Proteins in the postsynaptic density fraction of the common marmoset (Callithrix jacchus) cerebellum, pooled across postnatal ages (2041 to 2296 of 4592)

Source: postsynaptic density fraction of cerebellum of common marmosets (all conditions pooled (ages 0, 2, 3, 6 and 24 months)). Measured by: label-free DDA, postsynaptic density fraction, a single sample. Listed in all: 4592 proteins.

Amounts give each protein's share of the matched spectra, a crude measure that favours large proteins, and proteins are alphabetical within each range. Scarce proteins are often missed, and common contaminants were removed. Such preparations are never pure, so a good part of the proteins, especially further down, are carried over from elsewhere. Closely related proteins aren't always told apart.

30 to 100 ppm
Id	Name
gi1060933650	protein SGT1 homolog isoform X1
gi1060935692	actin-related protein 2/3 complex subunit 5-like protein isoform X2
gi1060936958	LOW QUALITY PROTEIN: merlin
gi1060937434	PHD finger-like domain-containing protein 5A
gi1060939916	alpha-(1,6)-fucosyltransferase isoform X1
gi1060940881	erythrocyte membrane protein band 4.2
gi1060943532	CUGBP Elav-like family member 1 isoform X1
gi1060943807	ATP synthase subunit g, mitochondrial
gi1060943945	ubiquitin thioesterase OTUB1 isoform X1
gi1060944570	39S ribosomal protein L23, mitochondrial
gi1060944826	oxysterol-binding protein 1
gi1060945355	guanine nucleotide-binding protein G(I)/G(S)/G(O) subunit gamma-13
gi1060945497	zinc finger protein 598
gi1060947591	cartilage acidic protein 1
gi1060947836	up-regulated during skeletal muscle growth protein 5
gi1060948655	LOW QUALITY PROTEIN: protein very KIND
gi1060950247	golgin subfamily A member 7 isoform X1
gi1060950306	voltage-dependent anion-selective channel protein 3 isoform X2
gi1060950542	band 4.1-like protein 3 isoform X12
gi1060950629	ubiquitin carboxyl-terminal hydrolase 14 isoform X1
gi1060950852	CUGBP Elav-like family member 4 isoform X1
gi1060954196	coiled-coil domain-containing protein 51 isoform X1
gi1060955071	sodium- and chloride-dependent GABA transporter 3
gi1060955077	sodium- and chloride-dependent GABA transporter 1
gi1060955425	importin subunit alpha-5
gi1060956994	LOW QUALITY PROTEIN: brain-specific angiogenesis inhibitor 1
gi1060958382	LOW QUALITY PROTEIN: phosphoinositide 3-kinase regulatory subunit 4
gi1060959086	Abelson tyrosine-protein kinase 2
gi1060959163	astrotactin-1
gi1060959841	proteasome subunit alpha type-4 isoform X1
gi1060962788	transformation/transcription domain-associated protein isoform X1
gi1060973540	potassium/sodium hyperpolarization-activated cyclic nucleotide-gated channel 2
gi1060975705	myeloid-associated differentiation marker
gi1060976313	40S ribosomal protein S15
gi1060979711	LOW QUALITY PROTEIN: ankyrin-2
gi1060982301	sister chromatid cohesion protein PDS5 homolog A isoform X1
gi1060983445	ATP synthase subunit e, mitochondrial
gi1060991159	LOW QUALITY PROTEIN: band 4.1-like protein 1
gi1060992084	mitochondrial antiviral-signaling protein
gi1060996402	breast carcinoma-amplified sequence 3 isoform X1
gi1060997320	kinase suppressor of Ras 1
gi1060999653	cytohesin-1 isoform X1
gi1061004868	ATP-dependent RNA helicase DDX18
gi1061007111	integral membrane protein 2C isoform X1
gi1061013297	LOW QUALITY PROTEIN: E3 ubiquitin-protein ligase HECW1
gi1061018459	density-regulated protein
gi1061019158	angiomotin
gi166183799	sorting nexin 3 (predicted)
gi167045830	glucose-6-phosphate dehydrogenase isoform b (predicted)
gi167427274	SON DNA-binding protein isoform F (predicted)
gi296190427	39S ribosomal protein L50, mitochondrial
gi296190956	endonuclease G, mitochondrial
gi296191294	LOW QUALITY PROTEIN: voltage-dependent N-type calcium channel subunit alpha-1B
gi296192194	putative polypeptide N-acetylgalactosaminyltransferase-like protein 3
gi296192327	mitochondrial fission 1 protein
gi296192526	vacuolar fusion protein CCZ1 homolog
gi296192766	pterin-4-alpha-carbinolamine dehydratase 2
gi296192858	eukaryotic peptide chain release factor subunit 1 isoform X1
gi296192943	probable histidine--tRNA ligase, mitochondrial isoform X1
gi296194141	metallo-beta-lactamase domain-containing protein 2
gi296194829	threonine--tRNA ligase, cytoplasmic isoform X1
gi296195003	LOW QUALITY PROTEIN: sodium/hydrogen exchanger 3
gi296195298	electron transfer flavoprotein-ubiquinone oxidoreductase, mitochondrial
gi296195484	SWI/SNF-related matrix-associated actin-dependent regulator of chromatin subfamily A member 5
gi296197344	nuclear pore complex protein Nup153 isoform X1
gi296197478	neuritin
gi296198273	28S ribosomal protein S18a, mitochondrial isoform X1
gi296199185	histidine triad nucleotide-binding protein 3
gi296203176	growth factor receptor-bound protein 2
gi296203935	U2 small nuclear ribonucleoprotein A'
gi296204296	UDP-glucose:glycoprotein glucosyltransferase 1 isoform X1
gi296205174	raftlin-2 isoform X1
gi296205731	cullin-3
gi296206680	6-phosphogluconate dehydrogenase, decarboxylating
gi296206890	MICOS complex subunit MIC10
gi296207538	splicing factor 3A subunit 3 isoform X1
gi296208047	probable proline--tRNA ligase, mitochondrial
gi296208065	phospholipid phosphatase 3
gi296208738	proteasome subunit alpha type-5 isoform X1
gi296209134	proteasome subunit alpha type-2
gi296209870	armadillo repeat-containing protein 10
gi296209931	cAMP-dependent protein kinase type II-beta regulatory subunit
gi296211174	vesicle-associated membrane protein 1
gi296211554	5'-AMP-activated protein kinase subunit gamma-1
gi296212229	SLIT-ROBO Rho GTPase-activating protein 1 isoform X1
gi296212701	WASH complex subunit CCDC53 isoform X1
gi296212798	periodic tryptophan protein 1 homolog isoform X1
gi296214371	type 1 phosphatidylinositol 4,5-bisphosphate 4-phosphatase isoform X1
gi296214423	FACT complex subunit SPT16
gi296215034	26S protease regulatory subunit 10B isoform X1
gi296215184	dehydrogenase/reductase SDR family member 7 isoform X1
gi296215469	paraneoplastic antigen Ma1
gi296216363	trafficking protein particle complex subunit 4 isoform X1
gi296217770	vesicular glutamate transporter 2
gi296218279	thioredoxin-related transmembrane protein 2 isoform X2
gi296218511	galactosylgalactosylxylosylprotein 3-beta-glucuronosyltransferase 3 isoform X1
gi296218995	mas-related G-protein coupled receptor member F
gi296220175	gamma-synuclein isoform X4
gi296221318	rab11 family-interacting protein 2 isoform X1
gi296222558	phosphatidylinositol 3-kinase catalytic subunit type 3
gi296223890	protein phosphatase 1 regulatory subunit 21 isoform X1
gi296224339	ras-related protein Rab-10
gi296225497	ADP-ribosylation factor 4
gi296225600	26S proteasome non-ATPase regulatory subunit 6
gi296228789	proteasome subunit beta type-4
gi296228971	tropomyosin alpha-3 chain isoform X12
gi296229377	vang-like protein 2
gi296230225	nuclear pore complex protein Nup133
gi296230235	centriole, cilia and spindle-associated protein
gi296230484	plasma membrane calcium-transporting ATPase 4 isoform X3
gi296230777	histone H2B type 3-A isoform X3
gi296230950	cancer-related nucleoside-triphosphatase isoform X1
gi296231170	RING finger and SPRY domain-containing protein 1
gi296231178	plasmolipin
gi296231815	charged multivesicular body protein 1a
gi296231829	transcription factor 25 isoform X1
gi296232962	evolutionarily conserved signaling intermediate in Toll pathway, mitochondrial isoform X1
gi296233064	growth arrest and DNA damage-inducible proteins-interacting protein 1
gi296234439	synaptotagmin-3
gi296235341	protein XRP2 isoform X1
gi296235823	ATP-binding cassette sub-family B member 7, mitochondrial isoform X1
gi296236993	eukaryotic translation initiation factor 4H
gi296237129	COP9 signalosome complex subunit 3 isoform X1
gi296237602	retinol dehydrogenase 13 isoform X1
gi390457959	nuclear factor 1 B-type isoform X1
gi390458485	28S ribosomal protein S2, mitochondrial isoform X1
gi390458826	histone H1.0
gi390458881	polymerase delta-interacting protein 3
gi390470503	nuclear pore complex protein Nup160
gi390473546	LOW QUALITY PROTEIN: protein-tyrosine kinase 2-beta
gi390474828	39S ribosomal protein L47, mitochondrial
gi390474902	eukaryotic initiation factor 4A-II
gi390476349	signal recognition particle receptor subunit beta isoform X1
gi390480027	60S ribosomal protein L36a isoform X1
gi532209601	RNA-binding protein Musashi homolog 2 isoform b
gi532211507	coiled-coil domain-containing protein 132 isoform a
gi532211801	cold-inducible RNA-binding protein
gi532213017	spermatogenesis-associated protein 20 isoform 2 precursor
gi532214067	neural cell adhesion molecule 1 isoform 1 precursor
gi532215931	protein KIAA0284 isoform 1
gi532216121	calpain-1 catalytic subunit
gi532218399	BAG family molecular chaperone regulator 3
gi532218889	collectin-12
gi532219359	septin-4 isoform 1
gi532272014	adipocyte plasma membrane-associated protein
gi532276862	ATP-binding cassette sub-family B member 10, mitochondrial
gi532277530	ras-related protein Rab-12
gi532277656	transcription activator BRG1 isoform A
gi532278566	paladin
gi532280676	rab-like protein 6 isoform 1
gi532281686	disintegrin and metalloproteinase domain-containing protein 11 preproprotein
gi532282664	CORO7-PAM16 protein
gi532284816	phytanoyl-CoA hydroxylase-interacting protein
gi532290224	serine/threonine-protein kinase BRSK2 isoform 1
gi532291290	protocadherin Fat 1 precursor
gi532334169	structural maintenance of chromosomes flexible hinge domain-containing protein 1
gi532341483	serrate RNA effector molecule homolog isoform a
gi532348611	potassium voltage-gated channel subfamily A member 1
gi532438251	CD81 antigen
gi532441923	dedicator of cytokinesis protein 6
gi532445993	leucine-rich repeat flightless-interacting protein 1 isoform 1
gi532447647	pyrroline-5-carboxylate reductase 3
gi532449211	serine/threonine-protein phosphatase PP1-alpha catalytic subunit isoform 1
gi532501826	39S ribosomal protein L53, mitochondrial
gi532503690	fatty acid-binding protein, epidermal
gi532503730	cyclin-dependent kinase 18 isoform b
gi532506852	target of Myb protein 1 isoform 1
gi532507073	protein SEC13 homolog isoform 1
gi532507700	COP9 signalosome complex subunit 1 isoform 1
gi532508339	acyl-CoA dehydrogenase family member 11
gi532508648	eukaryotic translation initiation factor 5A-1 isoform A
gi532509180	sorting nexin-18 isoform a
gi532511026	cytochrome b-c1 complex subunit 9 isoform a
gi532511170	ralBP1-associated Eps domain-containing protein 1 isoform a
gi532511504	membrane-associated progesterone receptor component 1
gi532512368	mesoderm development candidate 1
gi532513232	core histone macro-H2A.2
gi532513668	serine--tRNA ligase, mitochondrial isoform b precursor
gi532513884	ran GTPase-activating protein 1
gi532514124	purine-rich element-binding protein gamma isoform A
gi532515202	calcineurin B homologous protein 1
gi532515388	caytaxin
gi532516208	spartin
gi532516550	syntaxin-binding protein 5-like
gi532516814	tetratricopeptide repeat protein 37
gi532517941	heterogeneous nuclear ribonucleoprotein A/B isoform a
gi532517964	splicing factor U2AF 35 kDa subunit isoform a
gi532518570	zinc-binding alcohol dehydrogenase domain-containing protein 2
gi532519282	serine/threonine-protein phosphatase PP1-beta catalytic subunit isoform 1
gi532519728	electrogenic sodium bicarbonate cotransporter 1 isoform 2
gi532520136	tubulin polymerization-promoting protein family member 3
gi532520566	protein Shroom1 isoform 1
gi532520956	ubiquitin-like protein 3 precursor
gi532522768	neuroligin-4, X-linked
gi532522996	RING finger protein unkempt homolog
gi532524742	multifunctional protein ADE2 isoform 2
gi675636519	LOW QUALITY PROTEIN: protocadherin-9
gi675638913	proteasome-associated protein ECM29 homolog
gi675639735	neuronal calcium sensor 1
gi675640063	potassium channel subfamily T member 1
gi675642443	uncharacterized protein C7orf43 homolog
gi675647137	high mobility group protein B2
gi675648765	COP9 signalosome complex subunit 4
gi675657271	syntaxin-16 isoform X1
gi675660140	A-kinase anchor protein 1, mitochondrial
gi675661155	G-protein coupled receptor family C group 5 member C isoform X1
gi675663527	nucleoporin NUP53 isoform X1
gi675664965	SPATS2-like protein isoform X3
gi675665801	non-homologous end-joining factor 1 isoform X2
gi675668758	stathmin
gi675670214	mapk-regulated corepressor-interacting protein 1-like, partial
gi675672433	LOW QUALITY PROTEIN: protein TBRG4
gi675672807	MAGUK p55 subfamily member 6 isoform X2
gi675673003	diacylglycerol kinase beta isoform X3
gi675674935	NADH dehydrogenase [ubiquinone] 1 beta subcomplex subunit 2, mitochondrial isoform X1
gi675679472	LOW QUALITY PROTEIN: keratin, type II cytoskeletal 6A-like
gi675681159	cleavage and polyadenylation specificity factor subunit 6 isoform X1
gi675682121	39S ribosomal protein L42, mitochondrial isoform X1
gi675683993	RNA-binding protein Musashi homolog 1 isoform X2
gi675687851	signal recognition particle 14 kDa protein
gi675689315	sec1 family domain-containing protein 1 isoform X1
gi675690899	vesicle transport through interaction with t-SNAREs homolog 1B isoform X1
gi675691235	regulator of G-protein signaling 6 isoform X3
gi675696862	serpin H1
gi675697490	stromal interaction molecule 1
gi675700758	FACT complex subunit SSRP1 isoform X1
gi675702516	cdc42 effector protein 2
gi675704224	26S proteasome non-ATPase regulatory subunit 13 isoform X1
gi675705070	synaptogyrin-3
gi675706498	serine/threonine-protein kinase SMG1 isoform X1
gi675706581	G-protein coupled receptor family C group 5 member B
gi675708947	prosaposin isoform X1
gi675715895	tyrosine-protein kinase Yes
gi675716871	CBP80/20-dependent translation initiation factor isoform X1
gi675729311	synaptoporin isoform X1
gi675730520	histone deacetylase 11 isoform X1
gi675730568	transmembrane protein 43
gi675735786	ly-6/neurotoxin-like protein 1
gi675737893	programmed cell death protein 10
gi675739694	serotransferrin
gi675745911	torsin-1A-interacting protein 1 isoform X1
gi675747100	calpain-2 catalytic subunit
gi675749823	39S ribosomal protein L55, mitochondrial
gi675752028	LOW QUALITY PROTEIN: capping protein, Arp2/3 and myosin-I linker protein 2
gi675752419	LOW QUALITY PROTEIN: telomeric repeat-binding factor 2
gi675752855	telomeric repeat-binding factor 2-interacting protein 1
gi675755448	C2 domain-containing protein 2
gi675756454	leucine-rich repeat and immunoglobulin-like domain-containing nogo receptor-interacting protein 3
gi675758416	glutaryl-CoA dehydrogenase, mitochondrial isoform X1
gi675759030	coiled-coil domain-containing protein 124
gi675760066	phospholemman
gi675762863	ferritin light chain
gi675768382	synaptotagmin-like protein 4
gi675770870	B-cell receptor-associated protein 31
gi722490417	NADH dehydrogenase subunit 1 (mitochondrion)
gi722490418	NADH dehydrogenase subunit 2 (mitochondrion)